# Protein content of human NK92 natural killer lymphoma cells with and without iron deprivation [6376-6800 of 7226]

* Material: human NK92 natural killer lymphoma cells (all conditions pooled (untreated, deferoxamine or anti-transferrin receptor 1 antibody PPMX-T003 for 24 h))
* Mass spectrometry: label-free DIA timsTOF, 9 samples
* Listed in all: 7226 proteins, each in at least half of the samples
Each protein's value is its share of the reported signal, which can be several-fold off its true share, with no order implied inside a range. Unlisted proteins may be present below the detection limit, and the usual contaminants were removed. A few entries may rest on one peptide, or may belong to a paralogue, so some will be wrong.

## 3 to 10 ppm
Translation elongation factor EFTu-like domain-containing protein (A0A4D5RAB6); IGL c3896_light_IGKV3-20_IGKJ2 (A0A5C2G6A2); IG c653_heavy_IGHV3-23_IGHD1-26_IGHJ4 (A0A5C2GG27); EKC/KEOPS complex subunit TPRKB (A9UK02); ATP-binding cassette sub-family C member 10 (ABCC10); Alpha/beta hydrolase domain-containing protein 17A (ABHD17A); Monoacylglycerol lipase ABHD6 (ABHD6); Acyl-coenzyme A synthetase ACSM3, mitochondrial (ACSM3); Actin maturation protease (ACTMAP); Acylphosphatase-2 (ACYP2); Double-stranded RNA-specific adenosine deaminase (ADAR); Adenylate cyclase type 3 (ADCY3); Aldo-keto reductase family 1 member C3 (AKR1C3); UDP-N-acetylglucosamine transferase subunit ALG13 (ALG13); Alpha-ketoglutarate-dependent dioxygenase alkB homolog 7, mitochondrial (ALKBH7); Centrosome-associated protein ALMS1 (ALMS1); Arachidonate 5-lipoxygenase-activating protein (ALOX5AP); Protein angel homolog 2 (ANGEL2); Ankyrin repeat domain-containing protein 10 (ANKRD10); Ankyrin repeat domain-containing protein 11 (ANKRD11); Ankyrin repeat domain-containing protein 16 (ANKRD16); Amyloid-beta A4 precursor protein-binding family A member 3 (APBA3); Apolipoprotein D (APOD); Amyloid protein-binding protein 2 (APPBP2); Apoptosis-resistant E3 ubiquitin protein ligase 1 (AREL1); Rho guanine nucleotide exchange factor 12 (ARHGEF12); AT-rich interactive domain-containing protein 3A (ARID3A); ADP-ribosylation factor-like protein 15 (ARL15); Arrestin domain-containing protein 3 (ARRDC3).
Arylsulfatase B (ARSB); Ankyrin repeat and SOCS box protein 2 (ASB2); Ankyrin repeat and SOCS box protein 7 (ASB7); Single-strand DNA endonuclease ASTE1 (ASTE1); Cyclic AMP-dependent transcription factor ATF-6 beta (ATF6B); Ubiquitin-like-conjugating enzyme ATG10 (ATG10); Autophagy-related protein 101 (ATG101); Phospholipid-transporting ATPase IG (ATP11C); Calcium-transporting ATPase type 2C member 1 (ATP2C1); ATP synthase peripheral stalk subunit F6, mitochondrial (ATP5PF); Probable phospholipid-transporting ATPase IM (ATP8B4); Ataxin-7-like protein 3B (ATXN7L3B); cDNA, FLJ94667, highly similar to Homo sapiens hematopoietic protein 1 (HEM1), mRNA (B2RA26); cDNA FLJ32394 fis, clone SKMUS2000078, highly similar to Very-long-chain specific acyl-CoA dehydrogenase, mitochondrial (B3KPX1); Alpha-1,3-mannosyl-glycoprotein 2-beta-N-acetylglucosaminyltransferase (B3KQ18); cDNA FLJ42779 fis, clone BRAWH3005300, highly similar to Exportin-1 (B3KWD0); Dual specificity protein phosphatase (B4DU40); cDNA FLJ59223, highly similar to C-Rel proto-oncogene protein (B4E1P2); cDNA FLJ57414, highly similar to Homo sapiens synaptotagmin-like 3 (SYTL3), mRNA (B4E2A9); BRCA1-associated RING domain protein 1 (BARD1); Basic leucine zipper transcriptional factor ATF-like (BATF); HMG box transcription factor BBX (BBX); B-cell lymphoma/leukemia 11B (BCL11B); B-cell CLL/lymphoma 9 protein (BCL9); BCL-6 corepressor-like protein 1 (BCORL1); BRD4-interacting chromatin-remodeling complex-associated protein-like (BICRAL); Bridge-like lipid transfer protein family member 2 (BLTP2); BMP-2-inducible protein kinase (BMP2K); BolA-like protein 3 (BOLA3).
BLOC-1-related complex subunit 5 (BORCS5); Peregrin (BRPF1); Uncharacterized protein C1orf21 (C1orf21); C2 domain-containing protein 3 (C2CD3); Complement C4-A (C4A); Chromosome 6 open reading frame 11 (C6orf11); Uncharacterized protein C6orf136 (C6orf136); Calpain-15 (CAPN15); Cysteine--tRNA ligase, cytoplasmic (CARS1); Caspase-9 (CASP9); Protein CBFA2T2 (CBFA2T2); Coiled-coil domain-containing protein 18 (CCDC18); Coiled-coil domain-containing protein 69 (CCDC69); G1/S-specific cyclin-D3 (CCND3); Cyclin-Y-like protein 1 (CCNYL1); T-cell antigen CD7 (CD7); Hsp90 co-chaperone Cdc37-like 1 (CDC37L1); Cyclin-dependent kinase 16 (CDK16); Centrosomal AT-AC splicing factor (CENATAC); Centrosomal protein of 83 kDa (CEP83); Centrosomal protein of 85 kDa-like (CEP85L); Carboxylesterase 4A (CES4A); Cilia- and flagella-associated protein 36 (CFAP36); Chromodomain-helicase-DNA-binding protein 5 (CHD5); Chromodomain-helicase-DNA-binding protein 6 (CHD6); Carbohydrate sulfotransferase 11 (CHST11); Carbohydrate sulfotransferase 12 (CHST12); Protein CLN8 (CLN8); CKLF-like MARVEL transmembrane domain-containing protein 3 (CMTM3).
CCR4-NOT transcription complex subunit 8 (CNOT8); Cytochrome c oxidase assembly factor 5 (COA5); Cytochrome c oxidase assembly factor 6 homolog (COA6); cytochrome-c oxidase (COII); COMM domain-containing protein 10 (COMMD10); COMM domain-containing protein 7 (COMMD7); NADPH-dependent 3-demethoxyubiquinone 3-hydroxylase, mitochondrial (COQ7); Centrosomal P4.1-associated protein (CPAP); Cyclic AMP-responsive element-binding protein 1 (CREB1); Protein disulfide isomerase CRELD1 (CRELD1); Very large A-kinase anchor protein (CRYBG3); protein-serine/threonine phosphatase (CTDSP1); Catenin alpha-1 (CTNNA1); Cullin-9 (CUL9); C-X-C chemokine receptor type 3 (CXCR3); Cytochrome P450 4V2 (CYP4V2); DDB1- and CUL4-associated factor 6 (DCAF6); Dynactin subunit 6 (DCTN6); DCN1-like protein 3 (DCUN1D3); DENN domain-containing protein 1A (DENND1A); DENN domain-containing protein 1B (DENND1B); Desumoylating isopeptidase 1 (DESI1); Diacylglycerol O-acyltransferase 1 (DGAT1); Disco-interacting protein 2 homolog A (DIP2A); ATP synthase subunit s, mitochondrial (DMAC2L); DnaJ homolog subfamily B member 5 (DNAJB5); DnaJ homolog subfamily C member 1 (DNAJC1); Dynein axonemal light chain 1 (DNAL1); Dynamin-binding protein (DNMBP).
Segment polarity protein dishevelled homolog DVL-2 (DVL2); Segment polarity protein dishevelled homolog DVL-3 (DVL3); Cytoplasmic dynein 2 intermediate chain 2 (DYNC2I2); Transcription factor E2F5 (E2F5); Transcription factor E2F8 (E2F8); E2F-associated phosphoprotein (EAPP); Receptor-binding cancer antigen expressed on SiSo cells (EBAG9); EH domain-binding protein 1 (EHBP1); Etoposide-induced protein 2.4 homolog (EI24); Ectonucleoside triphosphate diphosphohydrolase 6 (ENTPD6); EPM2A-interacting protein 1 (EPM2AIP1); 3'-5' exoribonuclease 1 (ERI1); Coagulation factor XII (F12); Fanconi anemia core complex-associated protein 100 (FAAP100); Serine protease FAM111B (FAM111B); Protein FAM133B (FAM133B); Protein FAM168A (FAM168A); Protein FAM199X (FAM199X); Protein FAM83D (FAM83D); Protein FAM8A1 (FAM8A1); Fanconi anemia group B protein (FANCB); F-box/LRR-repeat protein 15 (FBXL15); L-fucose kinase (FCSK); Ferrochelatase, mitochondrial (FECH); FGFR1 oncogene partner 2 (FGFR1OP2); A novel forkhead box M1 isoform FOXM1D (FOXM1); Forkhead box protein P1 (FOXP1); FERM domain-containing protein 4B (FRMD4B); Plasma alpha-L-fucosidase (FUCA2).
Alpha-(1,6)-fucosyltransferase (FUT8); Galactocerebrosidase (GALC); Beta-1,3-galactosyl-O-glycosyl-glycoprotein beta-1,6-N-acetylglucosaminyltransferase (GCNT1); Lysophospholipase D GDPD1 (GDPD1); Glucose-induced degradation protein 4 homolog (GID4); Glycerol kinase 2 (GK2); Glycerol kinase 5 (GK5); Germ cell-less protein-like 1 (GMCL1); GPI-anchor transamidase component GPAA1 (GPAA1); G patch domain-containing protein 2 (GPATCH2); GPN-loop GTPase 2 (GPN2); Factor VII-activating protease (HABP2); Intracellular hyaluronan-binding protein 4 (HABP4); HUWE1-associated protein modifying stress responses 1 (HAPSTR1); Protein deacetylase HDAC6 (HDAC6); Histone deacetylase 8 (HDAC8); Heme-binding protein 2 (HEBP2); MTRF1L release factor glutamine methyltransferase (HEMK1); Hexosaminidase D (HEXD); HERV-H LTR-associating protein 2 (HHLA2); Holliday junction recognition protein (HJURP); Biotin--protein ligase (HLCS); 15-hydroxyprostaglandin dehydrogenase [NAD(+)] (HPGD); Estradiol 17-beta-dehydrogenase 11 (HSD17B11); HSPB1-associated protein 1 (HSPBAP1); Hyccin 2 (HYCC2); Interferon-induced protein with tetratricopeptide repeats 2 (IFIT2); Intraflagellar transport protein 122 homolog (IFT122); Immunoglobulin superfamily member 8 (IGSF8).
Interleukin-12 receptor subunit beta-1 (IL12RB1); Mitochondrial inner membrane protease subunit 2 (IMMP2L); INO80 complex subunit D (INO80D); Inositol-pentakisphosphate 2-kinase (IPPK); IQ calmodulin-binding motif-containing protein 1 (IQCB1); Interferon regulatory factor 1 (IRF1); Interferon regulatory factor 7 (IRF7); T-cell immunomodulatory protein (ITFG1); Protein Jumonji (JARID2); Probable JmjC domain-containing histone demethylation protein 2C (JMJD1C); 2-oxoglutarate and iron-dependent oxygenase JMJD4 (JMJD4); Cysteine-rich protein 2-binding protein (KAT14); Katanin p80 WD40 repeat-containing subunit B1 (KATNB1); Dyslexia-associated protein KIAA0319-like protein (KIAA0319L); Protein TALPID3 (KIAA0586); Krueppel-like factor 13 (KLF13); Kelch-like protein 15 (KLHL15); Natural killer cells antigen CD94 (KLRD1); KICSTOR complex protein kaptin (KPTN); Kynureninase (KYNU); Lethal(3)malignant brain tumor-like protein 2 (L3MBTL2); Serine beta-lactamase-like protein LACTB, mitochondrial (LACTB); Lipopolysaccharide-binding protein (LBP); Leukocyte immunoglobulin-like receptor subfamily B member 1 (LILRB1); Octanoyl-[acyl-carrier-protein]:protein N-octanoyltransferase LIPT2, mitochondrial (LIPT2); Serine/threonine-protein kinase LMTK2 (LMTK2); LP8165 (LOC124900586); Similar to ribosomal protein L23 (LOC222901); Lysophospholipid acyltransferase 5 (LPCAT3).
Transcription factor MafG (MAFG/MAFK); Mitochondrial assembly of ribosomal large subunit protein 1 (MALSU1); Alpha-mannosidase 2C1 (MAN2C1); Mitogen-activated protein kinase kinase kinase 5 (MAP3K5); E3 ubiquitin-protein ligase MARCHF7 (MARCHF7); Membrane-bound glycerophospholipid O-acyltransferase 2 (MBOAT2); Protein MCM10 homolog (MCM10); MAPK regulated corepressor interacting protein 2 (MCRIP2); Mediator of RNA polymerase II transcription subunit 20 (MED20); Microfibrillar-associated protein 3-like (MFAP3L/MFAP3); Beta-1,3-N-acetylglucosaminyltransferase manic fringe (MFNG); Uroporphyrinogen-III synthase (Mgu); Mesoderm induction early response protein 3 (MIER3); Malonyl-CoA decarboxylase, mitochondrial (MLYCD); ATPase MORC2 (MORC2); Motile sperm domain-containing protein 1 (MOSPD1); MORF4 family-associated protein 1 (MRFAP1); Large ribosomal subunit protein mL42 (MRPL42); Small ribosomal subunit protein mS33 (MRPS33); Mitochondrial fission regulator 1 (MTFR1); Mitochondrial translation release factor in rescue (MTRFR); Multivesicular body subunit 12B (MVB12B); Mitotic-spindle organizing protein 1 (MZT1); N-alpha-acetyltransferase 60 (NAA60); Neudesin (NENF); NHL repeat-containing protein 3 (NHLRC3); Natural killer cell granule protein 7 (NKG7); Nucleolar protein 4 like (NOL4L); H/ACA ribonucleoprotein complex subunit 3 (NOP10).
tRNA (cytosine(72)-C(5))-methyltransferase NSUN6 (NSUN6); Protein N-terminal glutamine amidohydrolase (NTAQ1); Uridine diphosphate glucose pyrophosphatase NUDT22 (NUDT22); Centriole and centriolar satellite protein OFD1 (OFD1); Metalloendopeptidase OMA1, mitochondrial (OMA1); Alpha-1-acid glycoprotein 2 (ORM2); Putative P2Y purinoceptor 10 (P2RY10); Phosphofurin acidic cluster sorting protein 1 (PACS1); Partner and localizer of BRCA2 (PALB2); Pantothenate kinase 1 (PANK1); Protein mono-ADP-ribosyltransferase PARP10 (PARP10); Pterin-4-alpha-carbinolamine dehydratase 2 (PCBD2); Pecanex-like protein 1 (PCNX1); Pecanex-like protein 3 (PCNX3); Programmed cell death protein 7 (PDCD7); cGMP-inhibited 3',5'-cyclic phosphodiesterase 3A (PDE3A); [Pyruvate dehydrogenase [acetyl-transferring]]-phosphatase 2, mitochondrial (PDP2); Pyridoxal-dependent decarboxylase domain-containing protein 1 (PDXDC1); PDZ domain-containing protein 11 (PDZD11); Peroxisomal trans-2-enoyl-CoA reductase (PECR); ATP-dependent 6-phosphofructokinase, muscle type (PFKM); PHD finger protein 21A (PHF21A); GPI alpha-1,4-mannosyltransferase I, stabilizing subunit (PIGX); Serine/threonine-protein kinase pim-1 (PIM1); Type 1 phosphatidylinositol 4,5-bisphosphate 4-phosphatase (PIP4P1); Pleckstrin homology domain-containing family M member 1 (PLEKHM1); Pleckstrin homology domain-containing family M member 2 (PLEKHM2); Plexin-C1 (PLXNC1); PML-RAR protein (PML-RAR).
Calcium-independent phospholipase A2-gamma (PNPLA8); Centrosomal protein POC5 (POC5); Protein O-linked-mannose beta-1,2-N-acetylglucosaminyltransferase 1 (POMGNT1); Protein O-linked-mannose beta-1,4-N-acetylglucosaminyltransferase 2 (POMGNT2); Putative beta-actin-like protein 3 (POTEKP); Liprin-alpha-3 (PPFIA3); Liprin-beta-1 (PPFIBP1); Protein phosphatase 1 regulatory subunit 3D (PPP1R3D); Protein phosphatase 1 regulatory subunit 3E (PPP1R3E); DNA-directed primase/polymerase protein (PRIMPOL); Serine/threonine-protein kinase D3 (PRKD3); Protein arginine N-methyltransferase 6 (PRMT6); Ribose-phosphate pyrophosphokinase 3 (PRPS1L1); Prostamide/prostaglandin F synthase (PRXL2B); Prosaposin (PSAP); Polypyrimidine tract-binding protein 2 (PTBP2); Prostaglandin E2 receptor EP4 subtype (PTGER4); Prostate tumor-overexpressed gene 1 protein (PTOV1); Tyrosine-protein phosphatase non-receptor type 4 (PTPN4); tRNA pseudouridine synthase Pus10 (PUS10); Integrin beta (Q8WWJ8); NPDC-1 protein (Q8WXX4); cDNA FLJ13051 fis, clone NT2RP3001447 (Q9H932); KH domain-containing RNA-binding protein QKI (QKI); DNA repair protein RAD51 homolog 4 (RAD51D); RPA-related protein RADX (RADX); Rap guanine nucleotide exchange factor 1 (RAPGEF1); Retinoblastoma-like protein 2 (RBL2); RNA-binding protein 7 (RBM7).
Transcription factor RelB (RELB); Anchor protein (RESDA1); Regulator of G-protein signaling 19 (RGS19); E3 ubiquitin-protein ligase RLIM (RLIM); Ribonuclease H1 (RNASEH1); E3 ubiquitin-protein ligase RNF166 (RNF166); E3 ubiquitin-protein ligase NRDP1 (RNF41); Ribosomal protein eL22-like (RPL22L1); RWD domain-containing protein 2B (RWDD2B); Protein S100-A9 (S100A9); SAC3 domain-containing protein 1 (SAC3D1); Sodium channel and clathrin linker 1 (SCLT1); Sentrin-specific protease 7 (SENP7); Serpin B6 (SERPINB6); Histone-lysine N-methyltransferase SETD1B (SETD1B); SET domain-containing protein 9 (SETD9); Small glutamine-rich tetratricopeptide repeat-containing protein beta (SGTB); SID1 transmembrane family member 2 (SIDT2); Src-like-adapter (SLA); Sodium/bile acid cotransporter 7 (SLC10A7); Natural resistance-associated macrophage protein 2 (SLC11A2); Solute carrier family 12 member 2 (SLC12A2); Monocarboxylate transporter 13 (SLC16A13); Sodium-dependent phosphate transporter 2 (SLC20A2); Mitochondrial basic amino acids transporter (SLC25A29); Solute carrier family 25 member 36 (SLC25A36); Mitochondrial glycine transporter (SLC25A38); Mitochondrial nicotinamide adenine dinucleotide transporter SLC25A51 (SLC25A51/SLC25A52); Solute carrier family 35 member C2 (SLC35C2).
Glucose-6-phosphate exchanger SLC37A4 (SLC37A4); Zinc transporter ZIP11 (SLC39A11); Zinc transporter SLC39A7 (SLC39A7); Solute carrier family 41 member 3 (SLC41A3); Heme transporter HRG1 (SLC48A1); Electroneutral sodium bicarbonate exchanger 1 (SLC4A8); Sodium/hydrogen exchanger 1 (SLC9A1); Sodium/hydrogen exchanger 9 (SLC9A9); SMC5-SMC6 complex localization factor protein 1 (SLF1); Protein SLX4IP (SLX4IP); Mothers against decapentaplegic homolog 5 (SMAD5); Small integral membrane protein 8 (SMIM8); Single-strand selective monofunctional uracil DNA glycosylase (SMUG1); Synaptosomal-associated protein 47 (SNAP47); snRNA-activating protein complex subunit 1 (SNAPC1); snRNA-activating protein complex subunit 4 (SNAPC4); U11/U12 small nuclear ribonucleoprotein 48 kDa protein (SNRNP48); Sorting nexin-15 (SNX15); Sorting nexin-29 (SNX29); Sorting nexin-30 (SNX30); DNA repair-scaffolding protein (SPIDR); Protein sprouty homolog 1 (SPRY1); Calcium-responsive transactivator (SS18L1); Protein phosphatase Slingshot homolog 1 (SSH1); CMP-N-acetylneuraminate-poly-alpha-2,8-sialyltransferase (ST8SIA4); Transcription initiation factor TFIID subunit 11 (TAF11); Transmembrane anterior posterior transformation protein 1 homolog (TAPT1); Protein TASOR 2 (TASOR2); TBC1 domain family member 22B (TBC1D22B).
TBCC domain-containing protein 1 (TBCCD1); Transcription factor 20 (TCF20); Transcription factor E2-alpha (TCF3); Tudor domain-containing protein 3 (TDRD3); CST complex subunit TEN1 (TEN1); Transcription factor Dp-2 (TFDP2); Treslin (TICRR); Transketolase (TKT); Transmembrane protein 141 (TMEM141); Transmembrane protein 164 (TMEM164); Transmembrane protein 168 (TMEM168); Transmembrane protein 230 (TMEM230); Transmembrane protein 267 (TMEM267); Transmembrane protein 62 (TMEM62); BTB/POZ domain-containing adapter for CUL3-mediated RhoA degradation protein 2 (TNFAIP1); Trinucleotide repeat-containing gene 18 protein (TNRC18); DNA topoisomerase 3-beta-1 (TOP3B); Thiamine pyrophosphokinase 1 (TPK1); TNF receptor-associated factor 1 (TRAF1); E3 ubiquitin-protein ligase TRIM37 (TRIM37); Transient receptor potential cation channel subfamily M member 2 (TRPM2); Tetratricopeptide repeat protein 38 (TTC38); Golgi apparatus membrane protein TVP23 homolog B (TVP23B); Thioredoxin domain-containing protein 11 (TXNDC11); tRNA wybutosine-synthesizing protein 5 (TYW5); Ubiquitin-associated and SH3 domain-containing protein A (UBASH3A); Ubiquitin-conjugating enzyme E2 E1 (UBE2E1/UBE2E2); Ubiquitin-conjugating enzyme E2 J1 (UBE2J1); E3 ubiquitin-protein ligase E3D (UBE3D).
RING finger protein 37 (UBOX5); Protein unc-119 homolog B (UNC119B); U6 snRNA phosphodiesterase 1 (USB1); Ubiquitin carboxyl-terminal hydrolase 12 (USP12/USP46); Ubiquitin carboxyl-terminal hydrolase 30 (USP30); UDP-glucuronic acid decarboxylase 1 (UXS1); Vesicle-associated membrane protein 3 (VAMP3); Vesicle-associated membrane protein 5 (VAMP5); Vang-like protein 1 (VANGL1); Vascular endothelial zinc finger 1 (VEZF1); Transcription cofactor vestigial-like protein 4 (VGLL4); Vacuolar protein sorting-associated protein 72 homolog (VPS72); Vesicle transport through interaction with t-SNAREs homolog 1B (VTI1B); WD repeat and FYVE domain-containing protein 2 (WDFY2); WD repeat-containing protein 13 (WDR13); Integrator complex assembly factor WDR73 (WDR73); WD repeat-containing protein 91 (WDR91); WD repeat domain phosphoinositide-interacting protein 2 (WIPI2); XIAP-associated factor 1 (XAF1); Xylosyltransferase 1 (XYLT1); YY1-associated factor 2 (YAF2); Protein YIF1A (YIF1A); YY1-associated protein 1 (YY1AP1); Zinc finger CCHC domain-containing protein 9 (ZCCHC9); Palmitoyltransferase ZDHHC13 (ZDHHC13); Palmitoyltransferase ZDHHC17 (ZDHHC17); Palmitoyltransferase ZDHHC3 (ZDHHC3); Palmitoyltransferase ZDHHC6 (ZDHHC6); Zinc finger protein ZFP2 (ZFP2).
Zinc finger TRAF-type-containing protein 1 (ZFTRAF1); Zinc finger FYVE domain-containing protein 1 (ZFYVE1); Zinc finger FYVE domain-containing protein 26 (ZFYVE26); Protrudin (ZFYVE27); Zinc finger protein 142 (ZNF142); Zinc finger protein 184 (ZNF184); Zinc finger protein 410 (ZNF410); Zinc finger protein 511 (ZNF511); Zinc finger protein 552 (ZNF552); Zinc finger protein 608 (ZNF608); Zinc finger protein 646 (ZNF646); Zinc finger protein 668 (ZNF668); Zinc finger protein 746 (ZNF746/ZNF783/ZNF212); Zinc finger HIT domain-containing protein 1 (ZNHIT1); DNA annealing helicase and endonuclease ZRANB3 (ZRANB3); Zinc finger and SCAN domain-containing protein 25 (ZSCAN25); Zinc finger SWIM domain-containing protein 8 (ZSWIM8); Zinc finger-containing ubiquitin peptidase 1 (ZUP1); Protein zyg-11 homolog B (ZYG11B).